Nucleolar protein 3 (Nol3), Rattus norvegicus

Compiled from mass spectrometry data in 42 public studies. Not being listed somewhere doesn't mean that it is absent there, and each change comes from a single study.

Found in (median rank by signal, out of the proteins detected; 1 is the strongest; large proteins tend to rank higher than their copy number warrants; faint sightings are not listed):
- PC12 cells	no. 1200 of 3700 (2 studies, 740 to 1600)
- plantaris muscle	no. 660 of 1100 (1 study)
- muscle	no. 880 of 1400 (1 study)
- heart	no. 1300 of 3100 (10 studies, middle half 1100 to 1900)
- skeletal muscle	no. 1300 of 2600 (2 studies, 790 to 1800)
- cerebellar white matter	no. 1900 of 4900 (1 study)
- heart ventricle	no. 1300 of 2100 (1 study)
- left ventricle	no. 2100 of 5400 (1 study)
- trigeminal ganglion	no. 2000 of 4800 (1 study)
- heart left ventricle	no. 1600 of 3300 (4 studies, 1300 to 2100)
- left atrium	no. 2400 of 5600 (1 study)
- cardiomyocytes	no. 2000 of 4000 (1 study)
- right ventricle	no. 2400 of 5300 (1 study)
- brain	no. 1800 of 2800 (3 studies, 1500 to 2300)
- right atrium	no. 2500 of 5700 (1 study)
- spleen	no. 1700 of 2600 (1 study)
- cerebellum molecular layer	no. 2600 of 5100 (1 study)
- lung	no. 2700 of 5100 (3 studies, 1600 to 3400)
- frontal cortex	no. 2700 of 4800 (1 study)
- astrocytes	no. 2400 of 3700 (1 study)
- bone marrow mesenchymal stromal cells	no. 3400 of 7300 (1 study)
- hippocampus	no. 2800 of 4400 (6 studies, 1500 to 4600)
- spinal cord	no. 3200 of 5500 (4 studies, 1100 to 4400)
- cerebral cortex	no. 2700 of 3900 (1 study)
- neurointermediate lobe of pituitary	no. 4600 of 7800 (1 study)

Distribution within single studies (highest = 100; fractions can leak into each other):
- skeletal muscle 100, heart 53, brain 32, lung 23, down to kidney 17
- skeletal muscle 100, lung 37, kidney 7, testis 6

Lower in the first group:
- cerebral arteries of spontaneously hypertensive rats vs cerebral arteries of Wistar Kyoto rats; spontaneously hypertensive vs normotensive Wistar Kyoto rats at 30 weeks: 2.4× (n=4)
- frontal cortex of 30-week-old rats; spontaneously hypertensive vs Wistar Kyoto rats, both 30 weeks old: 2.3× (n=4)
- frontal cortex of 40-week-old rats; spontaneously hypertensive vs Wistar Kyoto rats, both 40 weeks old: 2.3× (n=4)

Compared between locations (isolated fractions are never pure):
- Rattus norvegicus; skeletal muscle vs liver, both fresh frozen: quantified only in muscle frozen (n=4)
- Rattus norvegicus; leg muscle vs kidney: 17× higher (n=4)